## Homo sapiens CENPB, Major centromere autoantigen B (entries 1 to 197 of 395)

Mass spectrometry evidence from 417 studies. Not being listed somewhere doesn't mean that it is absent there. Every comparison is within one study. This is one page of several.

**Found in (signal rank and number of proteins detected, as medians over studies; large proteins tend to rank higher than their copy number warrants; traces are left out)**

* glioblastoma stem cells — no. 380 of 2900 (2 studies, 300 to 470)
* D283 Med cells — no. 780 of 9600 (1 study)
* WM239A cells — no. 1500 of 7200 (1 study)
* MDA-MB-435 cells — no. 820 of 2000 (1 study)
* glioma stem cells — no. 1600 of 7000 (3 studies, 120 to 5400)
* SW1463 cells — no. 1800 of 8600 (1 study)
* 1321N1 cells — no. 2200 of 11000 (1 study)
* NCI-H660 cells — no. 2100 of 9500 (1 study)
* B cells — no. 1700 of 4900 (2 studies, 1100 to 2300)
* SK-BR-3 cells — no. 1800 of 5600 (1 study)
* CHME3 cells — no. 1600 of 3800 (1 study)
* PEO1 cells — no. 2000 of 6300 (1 study)
* N/TERT-1 keratinocytes — no. 2200 of 6900 (1 study)
* K029A cells — no. 2100 of 6600 (1 study)
* SUM159PT cells — no. 2100 of 6400 (3 studies, 1900 to 3600)
* A431 cells — no. 2500 of 8000 (2 studies, 1800 to 3100)
* MDA-MB-231-LM2 cells — no. 2100 of 5600 (1 study)
* THP-1 macrophages (Homo sapiens with Vaccinia virus) — no. 2400 of 7200 (1 study)
* MAST109 cells — no. 2700 of 8700 (1 study)
* SK-MEL-147 cells — no. 2600 of 8000 (1 study)
* A549-hACE2 cells — no. 2400 of 6700 (1 study)
* A549-hACE2 cells (Homo sapiens with Severe acute respiratory syndrome coronavirus 2) — no. 2400 of 6700 (1 study)
* blood neutrophils — no. 1800 of 3900 (2 studies, 300 to 3300)
* OE33 cells — no. 2200 of 5500 (1 study)
* BT-549 cells — no. 2500 of 7000 (3 studies, 2200 to 3600)
* SK-MEL-28 cells — no. 2500 of 7000 (2 studies, 1900 to 3100)
* OV231 cells — no. 2500 of 7200 (1 study)
* Mast97 cells — no. 2800 of 8700 (1 study)
* glioblastoma cells — no. 2500 of 6800 (4 studies, 1100 to 4400)
* NCI-H1568 cells — no. 2600 of 7200 (1 study)
* BLM cells — no. 2700 of 7700 (1 study)
* 293T cells — no. 2700 of 7600 (1 study)
* PSN1 cells — no. 2900 of 8900 (1 study)
* EA.hy926 cells — no. 2800 of 7900 (2 studies, 2300 to 3200)
* BT-20 cells — no. 2800 of 8100 (1 study)
* 293T cells (Homo sapiens with Severe acute respiratory syndrome coronavirus 2) — no. 2700 of 7600 (1 study)
* AC16 cells (Homo sapiens with Severe acute respiratory syndrome coronavirus 2) — no. 2100 of 4400 (1 study)
* SK-N-BE(2) cells — no. 2300 of 5600 (1 study)
* MD55A3 cells — no. 2800 of 7700 (1 study)
* IMR-90 cells — no. 2800 of 7500 (1 study)
* KCNR cells — no. 3000 of 8700 (1 study)
* JJN-3 cells — no. 3000 of 8400 (1 study)
* HT-1080 cells — no. 2900 of 8200 (3 studies, 1100 to 4300)
* gastric cancer cell lines — no. 2800 of 7500 (1 study)
* bone marrow plasma cells — no. 2500 of 5900 (1 study)
* 22Rv1 cells — no. 2600 of 6000 (3 studies, 2500 to 3000)
* Huh7 cells (Homo sapiens with Severe acute respiratory syndrome coronavirus 2) — no. 2900 of 7600 (1 study)
* T-ALL cells — no. 2900 of 7500 (1 study)
* MOLM-13 cells — no. 2900 of 7600 (2 studies, 2700 to 3100)
* proximal tubular epithelial cells — no. 2700 of 6400 (1 study)
* diffuse intrinsic pontine glioma cells — no. 1900 of 3300 (1 study)
* GAMG cells — no. 2900 of 7400 (1 study)
* Hs 578T cells — no. 2600 of 5600 (2 studies, 1400 to 3700)
* A549 cells (Homo sapiens with Influenza A virus) — no. 3200 of 8600 (3 studies, 2200 to 3400)
* telencephalic organoids — no. 2700 of 5900 (1 study)
* NCI-H1975 cells — no. 3100 of 7900 (1 study)
* double-positive cells — no. 2600 of 5800 (1 study)
* OCI-AML2 cells — no. 2500 of 5200 (2 studies, 2300 to 2700)
* LM2 cells — no. 3000 of 7400 (1 study)
* MOLT-4 cells — no. 2800 of 6100 (1 study)
* neurons — no. 2700 of 5800 (1 study)
* OVCAR-8 cells — no. 2900 of 6600 (1 study)
* vertebra bone marrow — no. 2600 of 5400 (1 study)
* HaCaT cells — no. 3300 of 8400 (3 studies, 2000 to 3800)
* TT cells — no. 3200 of 8100 (1 study)
* SW620 cells — no. 3000 of 6800 (3 studies, 2400 to 3600)
* 451Lu cells — no. 2300 of 4000 (1 study)
* DKFZ-BT66 cells — no. 2800 of 5700 (1 study)
* THP-1 macrophages — no. 2900 of 6300 (2 studies, 2500 to 3300)
* CD8+ CAR-T cells — no. 2900 of 6400 (1 study)
* CD4+ T cells — no. 3200 of 7700 (2 studies, 2700 to 3800)
* NCI-H929 cells — no. 3400 of 8500 (1 study)
* fibroblasts — no. 3200 of 7300 (3 studies, 2200 to 3900)
* fibroblasts (Homo sapiens with Human betaherpesvirus 5) — no. 3100 of 6900 (1 study)
* PL-21 cells — no. 2800 of 5700 (1 study)
* BE(2)-C cells — no. 3200 of 7400 (1 study)
* LP-1 cells — no. 3300 of 8100 (1 study)
* LS1034 cells — no. 3300 of 7900 (1 study)
* HT-29 cells — no. 3600 of 9100 (3 studies, 2500 to 4300)
* ES-2 cells — no. 2600 of 4800 (1 study)
* SH-SY5Y cells — no. 3300 of 7500 (11 studies, middle half 3000 to 3600)
* SK-N-BE(2)-C cells — no. 2600 of 4700 (1 study)
* Flp-In T-REx 293 cells — no. 3500 of 8300 (1 study)
* LS180 cells — no. 4000 of 11000 (1 study)
* SNU-C5 cells (Homo sapiens with Escherichia coli) — no. 3700 of 9100 (1 study)
* Ishikawa cells — no. 3200 of 6800 (1 study)
* SK-N-BE(2) cells (Homo sapiens with Human alphaherpesvirus 3) — no. 2900 of 5600 (1 study)
* 1BR3-hTERT cells — no. 3400 of 7400 (1 study)
* SNU-387 cells — no. 3100 of 6300 (2 studies, 2800 to 3500)
* SW480 cells — no. 3400 of 7400 (6 studies, 2800 to 5200)
* patient-derived tumoroids — no. 3200 of 6600 (1 study)
* HEK293T cells — no. 3400 of 7300 (17 studies, middle half 2600 to 3800)
* mesangial cells — no. 3300 of 6800 (1 study)
* HaCaT cells (Homo sapiens with Human alphaherpesvirus 1) — no. 3000 of 5800 (1 study)
* blastocyst — no. 3000 of 5800 (1 study)
* pelvis bone marrow — no. 3000 of 5500 (1 study)
* SaOS-2 cells — no. 3000 of 5400 (2 studies, 2600 to 3300)
* imBMEP-A cells — no. 2400 of 3500 (1 study)
* MCF7 cells — no. 3300 of 6600 (15 studies, middle half 2700 to 4000)
* SNU-C5 cells — no. 3600 of 8000 (1 study)
* NBL-S cells — no. 2500 of 3900 (1 study)
* T47D cells — no. 3200 of 6200 (2 studies, 2100 to 4300)
* pericytes — no. 3300 of 6500 (1 study)
* DAOY cells — no. 3400 of 7000 (1 study)
* Huh7 cells — no. 3500 of 7400 (9 studies, middle half 2600 to 4800)
* HEL92.1.7 cells — no. 3100 of 5800 (1 study)
* chronic lymphocytic leukemia cells — no. 2600 of 4000 (2 studies, 2400 to 2900)
* PC-3 cells — no. 3600 of 7600 (3 studies, 3200 to 4900)
* A375 cells — no. 3300 of 6200 (9 studies, middle half 3000 to 3600)
* U2OS cells — no. 3600 of 7400 (7 studies, 1200 to 4500)
* KYSE-270 cells — no. 3800 of 8300 (1 study)
* pericytes (Homo sapiens with Severe acute respiratory syndrome coronavirus 2) — no. 3300 of 6500 (1 study)
* NB4 cells — no. 3200 of 6000 (1 study)
* CuFi-5 cells — no. 2500 of 3700 (1 study)
* MV4-11 cells — no. 3200 of 6000 (3 studies, 2100 to 3800)
* A549 cells (Homo sapiens with Human adenovirus C serotype 5) — no. 3100 of 5600 (1 study)
* HFFF-TERT fibroblasts (Homo sapiens with Vaccinia virus) — no. 3500 of 6900 (2 studies, 3400 to 3600)
* MelJuSo cells — no. 3400 of 6700 (1 study)
* A549 cells — no. 3500 of 6900 (15 studies, middle half 3300 to 3700)
* breast — no. 3200 of 5900 (1 study)
* pericytes (Homo sapiens with Human immunodeficiency virus 1 with Severe acute respiratory syndrome coronavirus 2) — no. 3400 of 6500 (1 study)
* peripheral blood mononuclear cells — no. 3300 of 5900 (3 studies, 2200 to 4500)
* U251 cells — no. 3500 of 6600 (2 studies, 3300 to 3600)
* MEG-01 cells — no. 3600 of 7300 (2 studies, 3000 to 4300)
* U937 cells — no. 3200 of 5800 (5 studies, 2200 to 4700)
* MDA-MB-468 cells — no. 3500 of 6700 (3 studies, 1900 to 3900)
* U1 cells (Homo sapiens with Human immunodeficiency virus 1) — no. 3400 of 6400 (1 study)
* CD4+ CAR-T cells — no. 3100 of 5100 (1 study)
* EBC-1 cells — no. 3600 of 7100 (1 study)
* MIA PaCa-2 cells — no. 3500 of 6900 (4 studies, 1700 to 4500)
* BJ-5ta cells — no. 3400 of 6400 (1 study)
* dermal microvascular endothelial cells — no. 3500 of 6700 (2 studies, 2700 to 4300)
* breast tumor — no. 3300 of 5800 (2 studies)
* ovarian clear cell carcinoma cells — no. 3400 of 6100 (1 study)
* LNCaP AI cells — no. 3500 of 6700 (1 study)
* T-REx-293 cells — no. 4100 of 8900 (1 study)
* LNCaP cells — no. 3500 of 6400 (4 studies, 2900 to 4000)
* SK-MEL-2 cells — no. 3500 of 6600 (1 study)
* SK-OV-3 cells — no. 2900 of 4400 (2 studies, 2700 to 3100)
* HMC3 cells — no. 3900 of 8100 (2 studies, 3300 to 4500)
* THP-1 cells — no. 3400 of 6100 (6 studies, 2800 to 4200)
* K562 cells — no. 3800 of 7500 (8 studies, middle half 3400 to 4400)
* HEK293 cells — no. 3700 of 7100 (20 studies, middle half 3100 to 4400)
* BT-474 cells — no. 3800 of 7700 (2 studies, 2400 to 5200)
* skin tumor — no. 3500 of 6500 (1 study)
* valve interstitial cells — no. 3800 of 7600 (1 study)
* ME-1 cells — no. 3300 of 5800 (1 study)
* TEX cells — no. 3600 of 6800 (1 study)
* neural progenitor cells — no. 3600 of 6700 (2 studies, 2500 to 4700)
* memory T cells — no. 3300 of 5500 (1 study)
* EGI-1 cells — no. 3300 of 5800 (1 study)
* SD-1 cells — no. 3300 of 5700 (1 study)
* MDA-MB-231 cells — no. 3600 of 6600 (11 studies, middle half 3400 to 3700)
* NB1 cells — no. 4000 of 8300 (2 studies, 3700 to 4400)
* HFFF-TERT fibroblasts — no. 3700 of 6900 (2 studies, 3400 to 4000)
* fibroblasts (Homo sapiens with Murine respirovirus) — no. 3800 of 7300 (1 study)
* OV81.2 cells — no. 3800 of 7200 (1 study)
* DLD-1 cells — no. 4200 of 8900 (3 studies, 3800 to 5400)
* HAP1 cells — no. 3800 of 7200 (7 studies, 3200 to 5100)
* A549-ACE2 cells — no. 3500 of 6000 (2 studies, 3200 to 3700)
* H460 cells — no. 3600 of 6500 (1 study)
* AML cells — no. 3500 of 6000 (1 study)
* SEM cells — no. 4100 of 8100 (1 study)
* HK-2 cells — no. 3100 of 4600 (2 studies, 3000 to 3200)
* MCF10A cells — no. 3900 of 7200 (5 studies, 1900 to 5000)
* LS174T cells — no. 3500 of 6000 (1 study)
* Huh7 cells (Homo sapiens with MERS coronavirus) — no. 3800 of 6900 (1 study)
* A549-ACE2 cells (Homo sapiens with Severe acute respiratory syndrome coronavirus 2) — no. 3500 of 6000 (2 studies, 3100 to 3900)
* mesenchymal stem cells — no. 3900 of 7200 (2 studies, 2500 to 5200)
* Merkel cell carcinoma xenograft tumor (Homo sapiens with Mus musculus) — no. 4700 of 11000 (1 study)
* Caco-2 cells — no. 3900 of 7400 (1 study)
* ARPE-19 cells — no. 4200 of 8300 (1 study)
* SK-MEL-239 cells — no. 3100 of 4700 (1 study)
* osteosarcoma cells — no. 3900 of 7100 (1 study)
* SCC13 cells — no. 3000 of 4400 (1 study)
* A549 cells (Homo sapiens with Influenza B virus) — no. 3400 of 5300 (1 study)
* Jurkat cells — no. 3800 of 7000 (8 studies, middle half 3700 to 4400)
* medulloblastoma tumor — no. 4200 of 8300 (1 study)
* HBEC3-KT cells — no. 3100 of 4600 (1 study)
* leukemic stem/progenitor cells — no. 4100 of 7800 (1 study)
* Caco-2 cells (Homo sapiens with Severe acute respiratory syndrome coronavirus 2) — no. 4000 of 7400 (1 study)
* U-87 MG cells — no. 4100 of 7900 (2 studies, 3900 to 4300)
* HepG2 cells — no. 4100 of 7800 (11 studies, middle half 3700 to 4500)
* giant cell tumor of bone cells — no. 3900 of 7000 (1 study)
* iPSC-derived astrocytes — no. 3400 of 5200 (1 study)
* pancreatic cancer cells — no. 3700 of 6300 (3 studies, 2700 to 4100)
* MEL202 R625G-DEG cells — no. 4200 of 7900 (1 study)
* QBI-293 cells — no. 3900 of 7000 (1 study)
* medulloblastoma — no. 4100 of 7700 (2 studies)
* skin fibroblasts — no. 4000 of 7300 (2 studies, 3700 to 4400)
* synovial membrane — no. 3900 of 7000 (1 study)
* brain organoids (Homo sapiens with Oropouche virus) — no. 3400 of 5200 (1 study)
* A549 cells (Homo sapiens with Simian adenovirus Y25 with Severe acute respiratory syndrome coronavirus 2) — no. 3800 of 6400 (1 study)
* PANC-1 cells — no. 4200 of 7800 (3 studies, 3600 to 4300)
* Ewing sarcoma cells — no. 4100 of 7300 (1 study)
* MM6 cells — no. 3700 of 5900 (1 study)
* prostate cancer organoids — no. 4000 of 7100 (1 study)